## Putative myosin MYO2 protein (CTHT_0028070) in Chaetomium thermophilum

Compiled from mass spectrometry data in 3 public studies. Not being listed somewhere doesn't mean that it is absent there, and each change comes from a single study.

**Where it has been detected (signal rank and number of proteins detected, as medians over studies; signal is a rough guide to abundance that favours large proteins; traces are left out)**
- mycelium — #1200 of 3700 (1 study)
- cultured cells — #1400 of 5000 (1 study)

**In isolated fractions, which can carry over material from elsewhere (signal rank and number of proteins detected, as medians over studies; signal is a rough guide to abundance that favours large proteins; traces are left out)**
- cultured cells, high-molecular-weight SEC fractions — #310 of 3000 (1 study)